# A0A287WX12, Glyceraldehyde-3-phosphate dehydrogenase, Hordeum vulgare

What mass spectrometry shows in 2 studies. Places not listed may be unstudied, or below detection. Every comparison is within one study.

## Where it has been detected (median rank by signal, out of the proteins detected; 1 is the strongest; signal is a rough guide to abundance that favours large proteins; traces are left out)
  root tip | #200 of 3900 (1 study)
  shoot | #180 of 1800 (1 study)
  root | #200 of 1900 (1 study)

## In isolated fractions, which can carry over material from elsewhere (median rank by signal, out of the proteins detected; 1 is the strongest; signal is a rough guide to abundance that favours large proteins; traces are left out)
  root tip, chromosomes | #220 of 3400 (1 study)
  root tip, chromosome-depleted fraction | #330 of 4200 (1 study)